== Danio rerio Tyrosine 3-monooxygenase/tryptophan 5-monooxygenase activation protein, theta polypeptide a (ywhaqa) [Q7ZUM0] ==

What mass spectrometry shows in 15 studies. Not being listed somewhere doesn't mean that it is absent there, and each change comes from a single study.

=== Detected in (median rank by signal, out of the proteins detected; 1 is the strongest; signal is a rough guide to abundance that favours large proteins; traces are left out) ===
* eye | #300 of 2700 (1 study)
* endothelial cells | #360 of 2000 (1 study)
* embryo | #330 of 1500 (3 studies, 280 to 380)
* telencephalon | #240 of 700 (1 study)
* larval trunk | #820 of 5700 (1 study)
* sperm | #800 of 4700 (1 study)
* tectum and habenula | #320 of 720 (1 study)
* atrium | #900 of 5300 (1 study)
* medulla oblongata | #340 of 580 (1 study)
* heart atrium | #400 of 830 (1 study)
* testis | #520 of 1100 (1 study)
* ventricle | #1200 of 5000 (1 study)
* heart | #640 of 1200 (1 study)
* larva | #780 of 1300 (1 study)
* PAC2 cells | #2000 of 6400 (1 study)
* gastrointestinal tract | #1100 of 1700 (1 study)